# GARIN3 – Golgi-associated RAB2 interactor protein 3, Homo sapiens

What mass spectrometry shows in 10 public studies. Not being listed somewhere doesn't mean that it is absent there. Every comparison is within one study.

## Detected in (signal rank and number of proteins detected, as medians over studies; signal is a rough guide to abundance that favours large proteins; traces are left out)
sperm | no. 190 of 2600 (9 studies, middle half 120 to 300)
semen | no. 880 of 1800 (1 study)
testis | no. 3300 of 5700 (1 study)